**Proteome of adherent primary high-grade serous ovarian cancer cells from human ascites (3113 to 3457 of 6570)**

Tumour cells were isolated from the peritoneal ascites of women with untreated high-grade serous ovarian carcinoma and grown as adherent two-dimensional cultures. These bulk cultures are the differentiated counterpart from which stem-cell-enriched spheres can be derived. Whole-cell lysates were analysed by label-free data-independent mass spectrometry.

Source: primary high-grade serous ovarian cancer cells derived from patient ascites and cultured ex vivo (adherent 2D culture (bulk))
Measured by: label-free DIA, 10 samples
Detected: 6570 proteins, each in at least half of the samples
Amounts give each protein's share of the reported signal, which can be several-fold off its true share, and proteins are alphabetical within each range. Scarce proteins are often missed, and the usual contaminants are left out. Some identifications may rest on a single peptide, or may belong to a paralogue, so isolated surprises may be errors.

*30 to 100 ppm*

| Gene | Protein |
| --- | --- |
| AARSD1 | Alanyl-tRNA editing protein Aarsd1 |
| ABLIM1 | Actin-binding LIM protein 1 |
| ACBD5 | Acyl-CoA-binding domain-containing protein 5 |
| ACOX3 | Peroxisomal acyl-coenzyme A oxidase 3 |
| ACYP2 | Acylphosphatase-2 |
| ADAM10 | Disintegrin and metalloproteinase domain-containing protein 10 |
| ADIRF | Adipogenesis regulatory factor |
| ADSL | Adenylosuccinate lyase |
| AGFG2 | Arf-GAP domain and FG repeat-containing protein 2 |
| AGO3 | Protein argonaute-3 |
| AGPAT5 | 1-acyl-sn-glycerol-3-phosphate acyltransferase epsilon |
| AKT1 | RAC-alpha serine/threonine-protein kinase |
| ALDH1A1 | Aldehyde dehydrogenase 1A1 |
| ALG9 | Alpha-1,2-mannosyltransferase ALG9 |
| ANKRD52 | Serine/threonine-protein phosphatase 6 regulatory ankyrin repeat subunit C |
| ARHGEF6 | Rho guanine nucleotide exchange factor 6 |
| ARHGEF7 | Rho guanine nucleotide exchange factor 7 |
| ARMC9 | LisH domain-containing protein ARMC9 |
| ARMT1 | Damage-control phosphatase ARMT1 |
| ASCC2 | Activating signal cointegrator 1 complex subunit 2 |
| ATP11C | Phospholipid-transporting ATPase IG |
| ATP6V0A1 | V-type proton ATPase 116 kDa subunit a 1 |
| ATPAF2 | ATP synthase mitochondrial F1 complex assembly factor 2 |
| BAD | Bcl2-associated agonist of cell death |
| BCCIP | BRCA2 and CDKN1A-interacting protein |
| BCL10 | B-cell lymphoma/leukemia 10 |
| BCL2L1 | Bcl-2-like protein 1 |
| BDH1 | D-beta-hydroxybutyrate dehydrogenase, mitochondrial |
| BIN1 | Myc box-dependent-interacting protein 1 |
| BIN3 | Bridging integrator 3 |
| BLOC1S1 | Biogenesis of lysosome-related organelles complex 1 subunit 1 |
| BST2 | Bone marrow stromal antigen 2 |
| C11orf54 | Ester hydrolase C11orf54 |
| CASP1 | Caspase-1 |
| CCDC50 | Coiled-coil domain-containing protein 50 |
| CCDC93 | Coiled-coil domain-containing protein 93 |
| CCN2 | CCN family member 2 |
| CDC42EP2 | Cdc42 effector protein 2 |
| CDC42EP4 | Cdc42 effector protein 4 |
| CDCP1 | CUB domain-containing protein 1 |
| CEBPB | CCAAT/enhancer-binding protein beta |
| CFAP20 | Cilia- and flagella-associated protein 20 |
| CHMP1B | Charged multivesicular body protein 1b |
| CHTOP | Chromatin target of PRMT1 protein |
| CKLF | Chemokine-like factor |
| CLPB | Mitochondrial disaggregase |
| CMBL | Carboxymethylenebutenolidase homolog |
| CNPY4 | Protein canopy homolog 4 |
| COG1 | Conserved oligomeric Golgi complex subunit 1 |
| COG3 | Conserved oligomeric Golgi complex subunit 3 |
| COL6A6 | Collagen alpha-6(VI) chain |
| COQ6 | Ubiquinone biosynthesis monooxygenase COQ6, mitochondrial |
| COX6A1 | Cytochrome c oxidase subunit 6A1, mitochondrial |
| CRELD2 | Protein disulfide isomerase CRELD2 |
| CSK | Tyrosine-protein kinase CSK |
| CXCL6 | C-X-C motif chemokine 6 |
| CYBC1 | Cytochrome b-245 chaperone 1 |
| CYP4F3/CYP4F11 | Cytochrome P450 4F3 |
| D2HGDH | D-2-hydroxyglutarate dehydrogenase, mitochondrial |
| DDX19B | ATP-dependent RNA helicase DDX19B |
| DESI1 | Desumoylating isopeptidase 1 |
| DFFA | DNA fragmentation factor subunit alpha |
| DHRS7B | Dehydrogenase/reductase SDR family member 7B |
| DIP2C | Disco-interacting protein 2 homolog C |
| DIS3 | Exosome complex exonuclease RRP44 |
| DNAJC19 | Mitochondrial import inner membrane translocase subunit TIM14 |
| DNM3 | Dynamin-3 |
| DR1 | Protein Dr1 |
| EBNA1BP2 | Probable rRNA-processing protein EBP2 |
| EFEMP1 | EGF-containing fibulin-like extracellular matrix protein 1 |
| EIF2D | Eukaryotic translation initiation factor 2D |
| ELAVL4/ELAVL2 | ELAV-like protein 4 |
| EML2 | Echinoderm microtubule-associated protein-like 2 |
| EPB41L2 | Band 4.1-like protein 2 |
| ERGIC2 | Endoplasmic reticulum-Golgi intermediate compartment protein 2 |
| ERGIC3 | Endoplasmic reticulum-Golgi intermediate compartment protein 3 |
| ERLEC1 | Endoplasmic reticulum lectin 1 |
| ETFDH | Electron transfer flavoprotein-ubiquinone oxidoreductase, mitochondrial |
| EXD2 | Exonuclease 3'-5' domain-containing protein 2 |
| EXOG | Nuclease EXOG, mitochondrial |
| FABP5 | Fatty acid-binding protein 5 |
| FAM168B | Myelin-associated neurite-outgrowth inhibitor |
| FAR1 | Fatty acyl-CoA reductase 1 |
| FNDC3A | Fibronectin type-III domain-containing protein 3A |
| GABARAP/GABARAPL1 | Gamma-aminobutyric acid receptor-associated protein |
| GGA1 | ADP-ribosylation factor-binding protein GGA1 |
| GNAQ | Guanine nucleotide-binding protein G(q) subunit alpha |
| GRB2 | Growth factor receptor-bound protein 2 |
| GSTT2B | Glutathione S-transferase theta-2B |
| GTF2F2 | General transcription factor IIF subunit 2 |
| H2AC20/H2AC18 | Histone H2A type 2-C |
| HMBS | Porphobilinogen deaminase |
| HOMER3 | Homer protein homolog 3 |
| HSD3B1 | 3 beta-hydroxysteroid dehydrogenase/Delta 5-->4-isomerase type 1 |
| HSPA14 | Heat shock 70 kDa protein 14 |
| IBA57 | Iron-sulfur cluster assembly factor IBA57, mitochondrial |
| IPO8 | Importin-8 |
| ITPR3 | Inositol 1,4,5-trisphosphate-gated calcium channel ITPR3 |
| JAGN1 | Protein jagunal homolog 1 |
| KDSR | 3-ketodihydrosphingosine reductase |
| LAMA5 | Laminin subunit alpha-5 |
| LARP7 | La-related protein 7 |
| LAS1L | Ribosomal biogenesis protein LAS1L |
| LSM4 | U6 snRNA-associated Sm-like protein LSm4 |
| LYPLAL1 | Lysophospholipase-like protein 1 |
| LYRM4 | LYR motif-containing protein 4 |
| LYRM7 | Complex III assembly factor LYRM7 |
| MANBA | Beta-mannosidase |
| MAP2K4 | Dual specificity mitogen-activated protein kinase kinase 4 |
| MAPRE3 | Microtubule-associated protein RP/EB family member 3 |
| MBP | Myelin basic protein |
| MCCC1 | Methylcrotonoyl-CoA carboxylase subunit alpha, mitochondrial |
| MCU | Calcium uniporter protein, mitochondrial |
| MECP2 | Methyl-CpG-binding protein 2 |
| MELTF | Melanotransferrin |
| METAP2 | Methionine aminopeptidase 2 |
| MGME1 | Mitochondrial genome maintenance exonuclease 1 |
| MOCS2 | Molybdopterin synthase catalytic subunit |
| MROH1 | Maestro heat-like repeat-containing protein family member 1 |
| MRPL16 | Large ribosomal subunit protein uL16m |
| MRPL20 | Large ribosomal subunit protein bL20m |
| MRPL24 | Large ribosomal subunit protein uL24m |
| MRPL33 | Large ribosomal subunit protein bL33m |
| MRPL4 | Large ribosomal subunit protein uL4m |
| MRPS10 | Small ribosomal subunit protein uS10m |
| MRPS2 | Small ribosomal subunit protein uS2m |
| MRPS6 | Small ribosomal subunit protein bS6m |
| MSH6 | DNA mismatch repair protein Msh6 |
| MYCBP2 | E3 ubiquitin-protein ligase MYCBP2 |
| NDUFA6 | NADH dehydrogenase [ubiquinone] 1 alpha subcomplex subunit 6 |
| NDUFAF4 | NADH dehydrogenase [ubiquinone] 1 alpha subcomplex assembly factor 4 |
| NEDD4 | E3 ubiquitin-protein ligase NEDD4 |
| NEDD4L | E3 ubiquitin-protein ligase NEDD4-like |
| NEK9 | Serine/threonine-protein kinase Nek9 |
| NFKBIB | NF-kappa-B inhibitor beta |
| NFYB | Nuclear transcription factor Y subunit beta |
| NHP2 | H/ACA ribonucleoprotein complex subunit 2 |
| NOB1 | RNA-binding protein NOB1 |
| NUDT3 | Diphosphoinositol polyphosphate phosphohydrolase 1 |
| NUP43 | Nucleoporin Nup43 |
| OAS2 | 2'-5'-oligoadenylate synthase 2 |
| OVCA2 | Esterase OVCA2 |
| PALM3 | Paralemmin-3 |
| PANK4 | 4'-phosphopantetheine phosphatase |
| PGK2 | Phosphoglycerate kinase 2 |
| PIR | Pirin |
| PITHD1 | PITH domain-containing protein 1 |
| PKP2 | Plakophilin-2 |
| PLA2G4A | Cytosolic phospholipase A2 |
| PMVK | Phosphomevalonate kinase |
| POMGNT2 | Protein O-linked-mannose beta-1,4-N-acetylglucosaminyltransferase 2 |
| PPIE | Peptidyl-prolyl cis-trans isomerase E |
| PPL | Periplakin |
| PPM1B | Protein phosphatase 1B |
| PPM1G | Protein phosphatase 1G |
| PPP1R9A | Neurabin-1 |
| PPP6C | Serine/threonine-protein phosphatase 6 catalytic subunit |
| PRPF3 | U4/U6 small nuclear ribonucleoprotein Prp3 |
| PRPF38B | Pre-mRNA-splicing factor 38B |
| PRPSAP2 | Phosphoribosyl pyrophosphate synthase-associated protein 2 |
| PUM2 | Pumilio homolog 2 |
| PYCR1 | Pyrroline-5-carboxylate reductase 1, mitochondrial |
| PYCR3 | Pyrroline-5-carboxylate reductase 3 |
| Q3C1V9 | Putative uncharacterized protein ENSP00000334305 |
| RAB11FIP1 | Rab11 family-interacting protein 1 |
| RAB2B | Ras-related protein Rab-2B |
| RBBP4 | Histone-binding protein RBBP4 |
| RBM34 | RNA-binding protein 34 |
| RDH13 | Retinol dehydrogenase 13 |
| RELA | Transcription factor p65 |
| RFC5 | Replication factor C subunit 5 |
| RHOT1 | Mitochondrial Rho GTPase 1 |
| RIPOR1 | Rho family-interacting cell polarization regulator 1 |
| RMND1 | Required for meiotic nuclear division protein 1 homolog |
| RNF181 | E3 ubiquitin-protein ligase RNF181 |
| RPP14 | Ribonuclease P protein subunit p14 |
| RTF1 | RNA polymerase-associated protein RTF1 homolog |
| SEC23B | Protein transport protein Sec23B |
| SEL1L | Protein sel-1 homolog 1 |
| SEMA3C | Semaphorin-3C |
| SETD3 | Actin-histidine N-methyltransferase |
| SETD7 | Histone-lysine N-methyltransferase SETD7 |
| SHFL | Shiftless antiviral inhibitor of ribosomal frameshifting protein |
| SHROOM2 | Protein Shroom2 |
| SLC27A1 | Long-chain fatty acid transport protein 1 |
| SLC39A7 | Zinc transporter SLC39A7 |
| SMAP | Small acidic protein |
| SMARCA4 | SWI/SNF-related matrix-associated actin-dependent regulator of chromatin subfamily A member 4 |
| SNW1 | SNW domain-containing protein 1 |
| SPRYD7 | SPRY domain-containing protein 7 |
| STAMBP | STAM-binding protein |
| STAP2 | Signal-transducing adaptor protein 2 |
| STARD3NL | STARD3 N-terminal-like protein |
| STK38 | Serine/threonine-protein kinase 38 |
| SUFU | Suppressor of fused homolog |
| SUGP2 | SURP and G-patch domain-containing protein 2 |
| SUPT5H | Transcription elongation factor SPT5 |
| SYVN1 | E3 ubiquitin-protein ligase synoviolin |
| TAMM41 | Phosphatidate cytidylyltransferase, mitochondrial |
| TBC1D13 | TBC1 domain family member 13 |
| TBC1D2 | TBC1 domain family member 2A |
| TBC1D22A | TBC1 domain family member 22A |
| TBL1XR1 | F-box-like/WD repeat-containing protein TBL1XR1 |
| THG1L | Probable tRNA(His) guanylyltransferase |
| TIMMDC1 | Complex I assembly factor TIMMDC1, mitochondrial |
| TLE1 | Transducin-like enhancer protein 1 |
| TMF1 | TATA element modulatory factor |
| TNS3 | Tensin-3 |
| TOR1A | Torsin-1A |
| TOR4A | Torsin-4A |
| TRIM3 | Tripartite motif-containing protein 3 |
| TRIP10 | Cdc42-interacting protein 4 |
| TRIP6 | Thyroid receptor-interacting protein 6 |
| TSR1 | Pre-rRNA-processing protein TSR1 homolog |
| UBE2G2 | Ubiquitin-conjugating enzyme E2 G2 |
| UBE3A | Ubiquitin-protein ligase E3A |
| UBLCP1 | Ubiquitin-like domain-containing CTD phosphatase 1 |
| USP4 | Ubiquitin carboxyl-terminal hydrolase 4 |
| UTP20 | Small subunit processome component 20 homolog |
| VAV2 | Guanine nucleotide exchange factor VAV2 |
| VIPAS39 | Spermatogenesis-defective protein 39 homolog |
| VKORC1 | Vitamin K epoxide reductase complex subunit 1 |
| VPS28 | Vacuolar protein sorting-associated protein 28 homolog |
| VPS36 | Vacuolar protein-sorting-associated protein 36 |
| WASF2 | Actin-binding protein WASF2 |
| WASHC2A | WASH complex subunit 2A |
| WDFY1 | WD repeat and FYVE domain-containing protein 1 |
| XPOT | Exportin-T |
| XRCC1 | DNA repair protein XRCC1 |
| ZC3H7B | Zinc finger CCCH domain-containing protein 7B |
| ZDHHC3 | Palmitoyltransferase ZDHHC3 |
| ZNF185 | Zinc finger protein 185 |
| ZNF503/ZNF703 | Zinc finger protein 503 |
| ZNF622 | Cytoplasmic 60S subunit biogenesis factor ZNF622 |

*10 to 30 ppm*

| Symbol | Protein name |
| --- | --- |
| AAAS | Aladin |
| ABCB7 | Iron-sulfur clusters transporter ABCB7, mitochondrial |
| AGA | N(4)-(beta-N-acetylglucosaminyl)-L-asparaginase |
| AKAP12 | A-kinase anchor protein 12 |
| ALDH4A1 | Delta-1-pyrroline-5-carboxylate dehydrogenase, mitochondrial |
| AMIGO2 | Amphoterin-induced protein 2 |
| APIP | Methylthioribulose-1-phosphate dehydratase |
| APPL1 | DCC-interacting protein 13-alpha |
| ARHGEF2 | Rho guanine nucleotide exchange factor 2 |
| ARMC1 | Armadillo repeat-containing protein 1 |
| ARMCX1 | Armadillo repeat-containing X-linked protein 1 |
| ASH2L | Set1/Ash2 histone methyltransferase complex subunit ASH2 |
| BCAS2 | Pre-mRNA-splicing factor SPF27 |
| BCS1L | Mitochondrial chaperone BCS1 |
| BECN1 | Beclin-1 |
| CCDC22 | Coiled-coil domain-containing protein 22 |
| CD99L2 | CD99 antigen-like protein 2 |
| CDC73 | Parafibromin |
| CDKN2AIP | CDKN2A-interacting protein |
| CLU | Clusterin |
| CNOT1 | CCR4-NOT transcription complex subunit 1 |
| COMMD3 | COMM domain-containing protein 3 |
| CPVL | Probable serine carboxypeptidase CPVL |
| CRAT | Carnitine O-acetyltransferase |
| DBR1 | Lariat debranching enzyme |
| DDX50 | ATP-dependent RNA helicase DDX50 |
| DERL2 | Derlin-2 |
| DMKN | Dermokine |
| DPCD | Protein DPCD |
| DPP7 | Dipeptidyl peptidase 2 |
| DSTYK | Dual serine/threonine and tyrosine protein kinase |
| DUSP22 | Dual specificity protein phosphatase 22 |
| EXOSC9 | Exosome complex component RRP45 |
| FABP3 | Fatty acid-binding protein, heart |
| FCGRT | IgG receptor FcRn large subunit p51 |
| FLRT3 | Leucine-rich repeat transmembrane protein FLRT3 |
| FOCAD | Focadhesin |
| FOSL2 | Fos-related antigen 2 |
| FOXK1 | Forkhead box protein K1 |
| GALC | Galactocerebrosidase |
| GGA2 | ADP-ribosylation factor-binding protein GGA2 |
| HSPBP1 | Hsp70-binding protein 1 |
| IDS | Iduronate 2-sulfatase |
| IKBKB | Inhibitor of nuclear factor kappa-B kinase subunit beta |
| IRF2BP1 | Interferon regulatory factor 2-binding protein 1 |
| KPNA1 | Importin subunit alpha-5 |
| LARP4 | La-related protein 4 |
| LBR | Delta(14)-sterol reductase LBR |
| MAGI1 | Membrane-associated guanylate kinase, WW and PDZ domain-containing protein 1 |
| MAP7D1 | MAP7 domain-containing protein 1 |
| MED12 | Mediator of RNA polymerase II transcription subunit 12 |
| MIA2 | Melanoma inhibitory activity protein 2 |
| MLF2 | Myeloid leukemia factor 2 |
| MPC2 | Mitochondrial pyruvate carrier 2 |
| MPHOSPH10 | U3 small nucleolar ribonucleoprotein protein MPP10 |
| MRPL44 | Large ribosomal subunit protein mL44 |
| MTARC2 | Mitochondrial amidoxime reducing component 2 |
| MYO18A | Unconventional myosin-XVIIIa |
| MYRF | Myelin regulatory factor |
| NEK7 | Serine/threonine-protein kinase Nek7 |
| NELFCD | Negative elongation factor C/D |
| NFS1 | Cysteine desulfurase |
| NMI | N-myc-interactor |
| NUP153 | Nuclear pore complex protein Nup153 |
| NXF1 | Nuclear RNA export factor 1 |
| OR5V1 | Olfactory receptor 5V1 |
| OSBPL11 | Oxysterol-binding protein-related protein 11 |
| OSBPL9 | Oxysterol-binding protein-related protein 9 |
| OSTF1 | Osteoclast-stimulating factor 1 |
| PC | Pyruvate carboxylase, mitochondrial |
| PDCD4 | Programmed cell death protein 4 |
| PIGBOS1 | Protein PIGBOS1 |
| PLCG1 | 1-phosphatidylinositol 4,5-bisphosphate phosphodiesterase gamma-1 |
| PLPP1 | Phospholipid phosphatase 1 |
| PPIL3 | Peptidyl-prolyl cis-trans isomerase-like 3 |
| PRKAR1B | cAMP-dependent protein kinase type I-beta regulatory subunit |
| PUM1 | Pumilio homolog 1 |
| RAB4A | Ras-related protein Rab-4A |
| RAB7B | Ras-related protein Rab-7b |
| RBM12B | RNA-binding protein 12B |
| RBM15 | RNA-binding protein 15 |
| RBM27 | RNA-binding protein 27 |
| SAP30BP | SAP30-binding protein |
| SELENOO | Protein adenylyltransferase SelO, mitochondrial |
| SGTB | Small glutamine-rich tetratricopeptide repeat-containing protein beta |
| SH3RF1 | E3 ubiquitin-protein ligase SH3RF1 |
| SLC12A7 | Solute carrier family 12 member 7 |
| SLC16A1 | Monocarboxylate transporter 1 |
| SMC4 | Structural maintenance of chromosomes protein 4 |
| SRC | Proto-oncogene tyrosine-protein kinase Src |
| STAT5A | Signal transducer and activator of transcription 5A |
| STRN3 | Striatin-3 |
| SUMF1 | Formylglycine-generating enzyme |
| TASOR | Protein TASOR |
| THUMPD3 | tRNA (guanine(6)-N(2))-methyltransferase THUMP3 |
| TMEM14C | Transmembrane protein 14C |
| TMEM245 | Transmembrane protein 245 |
| TMEM68 | DGAT1/2-independent enzyme synthesizing storage lipids |
| TOR1AIP2 | Torsin-1A-interacting protein 2 |
| TRIM26 | Tripartite motif-containing protein 26 |
| TRPC4AP | Short transient receptor potential channel 4-associated protein |
| TSR2 | Pre-rRNA-processing protein TSR2 homolog |
| USF1/USF2 | Upstream stimulatory factor 1 |
| USP48 | Ubiquitin carboxyl-terminal hydrolase 48 |
| VAMP5 | Vesicle-associated membrane protein 5 |
| WASHC2C | WASH complex subunit 2C |
| WASL | Actin nucleation-promoting factor WASL |
| WDR11 | WD repeat-containing protein 11 |
| WDR3 | WD repeat-containing protein 3 |
| WDR83OS | PAT complex subunit Asterix |
| YBX3 | Y-box-binding protein 3 |